# WD repeat, SAM and U-box domain-containing protein 1 (Wdsub1), Rattus norvegicus [Q5FVN8]

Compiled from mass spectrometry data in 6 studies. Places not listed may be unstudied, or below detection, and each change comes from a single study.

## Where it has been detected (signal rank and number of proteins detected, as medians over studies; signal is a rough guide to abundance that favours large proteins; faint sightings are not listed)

frontal cortex	#3700 of 6700 (1 study)
heart	#3700 of 6400 (3 studies, 2800 to 4400)
neurointermediate lobe of pituitary	#3900 of 7000 (1 study)
right ventricle	#3600 of 5300 (1 study)
left ventricle	#3700 of 5400 (1 study)
right atrium	#3800 of 5700 (1 study)